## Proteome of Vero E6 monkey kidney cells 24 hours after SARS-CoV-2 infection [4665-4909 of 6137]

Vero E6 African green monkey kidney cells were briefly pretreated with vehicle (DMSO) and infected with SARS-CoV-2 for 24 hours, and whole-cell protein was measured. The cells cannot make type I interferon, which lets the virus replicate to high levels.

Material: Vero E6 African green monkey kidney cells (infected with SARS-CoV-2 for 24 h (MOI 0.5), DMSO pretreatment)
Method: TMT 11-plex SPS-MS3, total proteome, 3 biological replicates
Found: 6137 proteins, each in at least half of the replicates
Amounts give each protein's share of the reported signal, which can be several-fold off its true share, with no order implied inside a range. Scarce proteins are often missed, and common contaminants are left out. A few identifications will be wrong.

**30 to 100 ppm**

| gene | protein name |
| --- | --- |
| A0A0D9R6W4 | Ig-like domain-containing protein |
| A0A0D9R8M9 | Nudix hydrolase domain-containing protein |
| A0A0D9RNI2 | Ig-like domain-containing protein |
| A0A0D9S0C1 | Ig-like domain-containing protein |
| A0A0D9S142 | Protein kinase domain-containing protein |
| A0A0D9S2D3 | Amino acid transporter |
| A0A0D9SB20 | Translocon-associated protein subunit gamma |
| AAMDC | Adipogenesis associated Mth938 domain containing |
| AASS | Aminoadipate-semialdehyde synthase |
| ABCC2 | ATP binding cassette subfamily C member 2 |
| ABHD14B | Abhydrolase domain containing 14B |
| AJUBA | Ajuba LIM protein |
| ALAD | Delta-aminolevulinic acid dehydratase |
| ANAPC5 | Anaphase promoting complex subunit 5 |
| ANGEL2 | Angel homolog 2 |
| ANKZF1 | Ankyrin repeat and zinc finger peptidyl tRNA hydrolase 1 |
| AP1G2 | AP-1 complex subunit gamma |
| APC | APC regulator of WNT signaling pathway |
| APOBEC3F | Apolipoprotein B mRNA editing enzyme catalytic subunit 3F |
| ARFGEF2 | ADP ribosylation factor guanine nucleotide exchange factor 2 |
| ARHGEF11 | Rho guanine nucleotide exchange factor 11 |
| ARL6IP6 | ADP ribosylation factor like GTPase 6 interacting protein 6 |
| ARMCX1 | Armadillo repeat containing X-linked 1 |
| ATN1 | Atrophin 1 |
| ATP2C1 | Calcium-transporting ATPase |
| ATR | ATR serine/threonine kinase |
| BAG3 | BCL2 associated athanogene 3 |
| BLOC1S6 | Biogenesis of lysosome-related organelles complex 1 subunit 6 |
| BMP2K | BMP2 inducible kinase |
| BPHL | Biphenyl hydrolase like |
| BRWD1 | Bromodomain and WD repeat domain containing 1 |
| BTD | Biotinidase |
| BUB1B | BUB1 N-terminal domain-containing protein |
| C12orf43 | Chromosome 12 open reading frame 43 |
| C16orf70 | Chromosome 16 open reading frame 70 |
| CACUL1 | CDK2 associated cullin domain 1 |
| CAPN5 | Calpain 5 |
| CCDC61 | Coiled-coil domain containing 61 |
| CCDC88C | Coiled-coil domain containing 88C |
| CCNB1 | Cyclin B1 |
| CDK2AP1 | Cyclin-dependent kinase 2-associated protein |
| CDK5RAP1 | CDK5 regulatory subunit associated protein 1 |
| CEBPB | CCAAT/enhancer-binding protein |
| CEBPG | CCAAT enhancer binding protein gamma |
| CENPF | Centromere protein F |
| CENPK | Centromere protein K |
| CENPM | Centromere protein M |
| CHD8 | Chromodomain-helicase-DNA-binding protein 8 |
| CHKB | Choline kinase beta |
| CIZ1 | CDKN1A interacting zinc finger protein 1 |
| CLCN3 | Chloride channel protein |
| CLDND1 | Claudin domain containing 1 |
| COI | Cytochrome c oxidase subunit 1 |
| COL5A1 | Collagen type V alpha 1 chain |
| COPZ1 | Coatomer subunit zeta |
| COQ8A | Coenzyme Q8A |
| COX20 | Cytochrome c oxidase assembly factor COX20 |
| CTSC | Cathepsin C |
| CWF19L2 | CWF19 like cell cycle control factor 2 |
| DCUN1D4 | DCN1-like protein |
| DDX10 | DEAD-box helicase 10 |
| DGCR8 | DGCR8 microprocessor complex subunit |
| DNAJB6 | DnaJ heat shock protein family (Hsp40) member B6 |
| DTWD1 | DTW domain containing 1 |
| DVL3 | Dishevelled segment polarity protein 3 |
| DYM | Dymeclin |
| EBAG9 | Receptor-binding cancer antigen expressed on SiSo cells |
| ECE1 | Endothelin converting enzyme 1 |
| ECSIT | ECSIT signalling integrator |
| EIF2AK3 | Eukaryotic translation initiation factor 2 alpha kinase 3 |
| EIF6 | Eukaryotic translation initiation factor 6 |
| ELP2 | Elongator acetyltransferase complex subunit 2 |
| ELP5 | Elongator acetyltransferase complex subunit 5 |
| ENO2 | Enolase 2 |
| EXOC6B | Exocyst complex component |
| FAM114A2 | Family with sequence similarity 114 member A2 |
| FAM171A1 | Family with sequence similarity 171 member A1 |
| FAM98C | Family with sequence similarity 98 member C |
| FBXO30 | F-box protein 30 |
| FBXO6 | F-box protein 6 |
| FDFT1 | Farnesyl-diphosphate farnesyltransferase 1 |
| FPGT | Fucose-1-phosphate guanylyltransferase |
| FRA10AC1 | FRA10A associated CGG repeat 1 |
| G6PC3 | Glucose-6-phosphatase |
| GABPA | GA binding protein transcription factor subunit alpha |
| GAK | Cyclin G associated kinase |
| GATAD1 | GATA zinc finger domain containing 1 |
| GGH | Folate gamma-glutamyl hydrolase |
| GINS2 | DNA replication complex GINS protein PSF2 |
| GLTP | Glycolipid transfer protein |
| GNL3L | G protein nucleolar 3 like |
| GPN1 | GPN-loop GTPase |
| GRB7 | Growth factor receptor bound protein 7 |
| HABP2 | Hyaluronan binding protein 2 |
| HDDC2 | HD domain containing 2 |
| HELB | DNA helicase B |
| HINT3 | Histidine triad nucleotide binding protein 3 |
| HIST2H2AB | Histone H2A |
| HMGCLL1 | 3-hydroxymethyl-3-methylglutaryl-CoA lyase like 1 |
| IFT27 | Intraflagellar transport 27 |
| IFT43 | Intraflagellar transport 43 |
| IGDCC4 | Immunoglobulin superfamily DCC subclass member 4 |
| IMPACT | Impact RWD domain protein |
| INTS3 | Integrator complex subunit 3 |
| IRS2 | Insulin receptor substrate 2 |
| KANK1 | KN motif and ankyrin repeat domains 1 |
| KCNAB2 | Potassium voltage-gated channel subfamily A regulatory beta subunit 2 |
| KDM4A | Lysine-specific demethylase 4A |
| LAMA4 | Laminin subunit alpha 4 |
| LAMTOR5 | Late endosomal/lysosomal adaptor, MAPK and MTOR activator 5 |
| LGALS3BP | Galectin 3 binding protein |
| LGALS8 | Galectin |
| LMAN2L | Lectin, mannose binding 2 like |
| LMBRD2 | LMBR1 domain containing 2 |
| LRCH4 | Leucine rich repeats and calponin homology domain containing 4 |
| LTBP3 | Latent transforming growth factor beta binding protein 3 |
| MAFF | MAF bZIP transcription factor F |
| MAP3K7 | Mitogen-activated protein kinase kinase kinase 7 |
| MARS2 | Methionyl-tRNA synthetase 2, mitochondrial |
| MEA1 | Male-enhanced antigen 1 |
| MED25 | Mediator complex subunit 25 |
| MEGF9 | Multiple EGF like domains 9 |
| MET | MET proto-oncogene, receptor tyrosine kinase |
| MID1 | Midline 1 |
| MISP | Mitotic spindle positioning |
| MRPL54 | Mitochondrial ribosomal protein L54 |
| MTFR2 | Mitochondrial fission regulator 2 |
| MTG2 | Mitochondrial ribosome associated GTPase 2 |
| MTHFR | Methylenetetrahydrofolate reductase |
| NADK | NAD kinase |
| NELFA | Negative elongation factor complex member A |
| NFX1 | Nuclear transcription factor, X-box binding 1 |
| NIF3L1 | NIF3-like protein 1 |
| NIT1 | Nitrilase 1 |
| NMNAT3 | Nicotinamide-nucleotide adenylyltransferase |
| NOL8 | Nucleolar protein 8 |
| NR2F1 | Nuclear receptor subfamily 2 group F member 1 |
| ORC4 | Origin recognition complex subunit 4 |
| ORMDL1 | ORM1-like protein |
| OSBPL10 | Oxysterol-binding protein |
| OSBPL1A | Oxysterol-binding protein |
| OTUD4 | OTU deubiquitinase 4 |
| OVCA2 | OVCA2 serine hydrolase domain containing |
| P2RX4 | P2X purinoceptor |
| P4HTM | Prolyl 4-hydroxylase, transmembrane |
| PAFAH1B3 | Platelet activating factor acetylhydrolase 1b catalytic subunit 3 |
| PARP10 | Poly [ADP-ribose] polymerase |
| PARP2 | Poly(ADP-ribose) polymerase 2 |
| PCIF1 | PDX1 C-terminal inhibiting factor 1 |
| PCNT | Pericentrin |
| PDP1 | Pyruvate dehyrogenase phosphatase catalytic subunit 1 |
| PEX1 | Peroxisomal biogenesis factor 1 |
| PEX13 | Peroxisomal biogenesis factor 13 |
| PIGT | Phosphatidylinositol glycan anchor biosynthesis class T |
| PIK3CA | Phosphatidylinositol 4,5-bisphosphate 3-kinase catalytic subunit |
| PIK3CD | Phosphatidylinositol 4,5-bisphosphate 3-kinase catalytic subunit |
| PKP2 | Plakophilin 2 |
| PLD3 | Phospholipase D family member 3 |
| PLXNA1 | Plexin A1 |
| PMS1 | PMS1 homolog 1, mismatch repair system component |
| PPP1R18 | Protein phosphatase 1 regulatory subunit 18 |
| PPP3CC | Protein phosphatase 3 catalytic subunit gamma |
| PROCR | Protein C receptor |
| PRR3 | Proline rich 3 |
| PRSS23 | Serine protease 23 |
| PSMG2 | Proteasome assembly chaperone 2 |
| PTDSS2 | Phosphatidylserine synthase 2 |
| PTPRG | Protein tyrosine phosphatase receptor type G |
| RAB5A | RAB5A, member RAS oncogene family |
| RABL6 | RAB, member RAS oncogene family like 6 |
| RAD18 | RAD18 E3 ubiquitin protein ligase |
| RALGAPA2 | Ral GTPase activating protein catalytic alpha subunit 2 |
| RBM7 | RRM domain-containing protein |
| RICTOR | RPTOR independent companion of MTOR complex 2 |
| RMND5A | Required for meiotic nuclear division 5 homolog A |
| RNF121 | Ring finger protein 121 |
| RPAIN | RPA interacting protein |
| RPP25L | Ribonuclease P/MRP subunit p25 like |
| RPS6KA5 | Ribosomal protein S6 kinase |
| RRP36 | Ribosomal RNA processing 36 |
| RUNX1 | Runt-related transcription factor |
| RXRB | Retinoid X receptor beta |
| SAP30L | SAP30 like |
| SCAMP1 | Secretory carrier-associated membrane protein |
| SCD | Stearoyl-CoA desaturase |
| SERPINF1 | Serpin family F member 1 |
| SETD3 | Protein-histidine N-methyltransferase |
| SH3BP1 | SH3 domain binding protein 1 |
| SH3RF1 | SH3 domain containing ring finger 1 |
| SLC12A2 | Solute carrier family 12 member 2 |
| SLC4A2 | Anion exchange protein |
| SLC9A3R2 | Na(+)/H(+) exchange regulatory cofactor NHE-RF |
| SMPD4 | Sphingomyelin phosphodiesterase 4 |
| SNX33 | Sorting nexin |
| SPAST | Spastin |
| SPATA20 | Spermatogenesis-associated protein 20 |
| SPRYD4 | SPRY domain containing 4 |
| SRA1 | Steroid receptor RNA activator 1 |
| SRCAP | Snf2 related CREBBP activator protein |
| SSH3 | Slingshot protein phosphatase 3 |
| STARD4 | StAR related lipid transfer domain containing 4 |
| STX4 | Syntaxin 4 |
| SUFU | Suppressor of fused homolog |
| SUPT20H | SPT20 homolog, SAGA complex component |
| SYK | Tyrosine-protein kinase |
| SYNJ1 | Synaptojanin 1 |
| SYPL1 | Synaptophysin like 1 |
| TAF8 | TATA-box binding protein associated factor 8 |
| TAP1 | Transporter 1, ATP binding cassette subfamily B member |
| TBK1 | TANK binding kinase 1 |
| TIMM29 | Translocase of inner mitochondrial membrane 29 |
| TNS2 | Tensin 2 |
| TOPBP1 | DNA topoisomerase II binding protein 1 |
| TPMT | Thiopurine S-methyltransferase |
| TRUB2 | TruB pseudouridine synthase family member 2 |
| TSEN54 | tRNA splicing endonuclease subunit 54 |
| TSPAN6 | Tetraspanin |
| TTI1 | TELO2 interacting protein 1 |
| TUBGCP6 | Tubulin gamma complex associated protein 6 |
| USP19 | Ubiquitin specific peptidase 19 |
| USP34 | Ubiquitin specific peptidase 34 |
| USP6NL | USP6 N-terminal like |
| VEZF1 | Vascular endothelial zinc finger 1 |
| VPS39 | VPS39 subunit of HOPS complex |
| VPS72 | Vacuolar protein sorting 72 homolog |
| VPS8 | VPS8 subunit of CORVET complex |
| WDCP | WD repeat and coiled coil containing |
| WDFY3 | WD repeat and FYVE domain containing 3 |
| WRNIP1 | WRN helicase interacting protein 1 |
| XXYLT1 | Xyloside xylosyltransferase 1 |
| YIPF6 | Protein YIPF |
| ZBTB21 | Zinc finger and BTB domain containing 21 |
| ZBTB38 | Zinc finger and BTB domain containing 38 |
| ZCCHC17 | Zinc finger CCHC-type containing 17 |
| ZDHHC13 | Palmitoyltransferase |
| ZEB1 | Zinc finger E-box binding homeobox 1 |
| ZFAND5 | Zinc finger AN1-type containing 5 |
| ZFP62 | ZFP62 zinc finger protein |
| ZHX2 | Zinc fingers and homeoboxes 2 |
| ZKSCAN1 | Zinc finger with KRAB and SCAN domains 1 |
| ZNF512 | Zinc finger protein 512 |
| ZNF655 | Zinc finger protein 655 |
| ZNF687 | Zinc finger protein 687 |
| ZNF787 | Zinc finger protein 787 |
| ZPR1 | ZPR1 zinc finger |